**TROVE domain-containing protein (SCO1905), Streptomyces coelicolor**

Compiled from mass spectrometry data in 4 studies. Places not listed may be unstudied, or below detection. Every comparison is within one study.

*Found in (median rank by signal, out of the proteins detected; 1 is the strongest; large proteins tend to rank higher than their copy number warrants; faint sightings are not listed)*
  cultured cells	#730 of 1600 (1 study)

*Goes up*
  65 h vs 33 h after inoculation (after vs before phosphate depletion), in mycelium of Streptomyces coelicolor M1152 from batch fermentations: quantified only in M1152 65 h (n=3)
  strain 2H1A vs wild type, in Streptomyces coelicolor colonies grown on SFM agar: quantified only in 2H1A (n=3)
  strain 2H1I vs wild type, in Streptomyces coelicolor colonies grown on SFM agar: quantified only in 2H1I (n=3)
  strain 9H1A vs wild type, in Streptomyces coelicolor colonies grown on SFM agar: quantified only in 9H1A (n=3)
  tetracycline (0.25 µg/ml, 2 h) vs untreated, in wild type, in 70S ribosome fractions from wild-type Streptomyces coelicolor A3(2) cells: quantified only in WT tetracycline (n=4)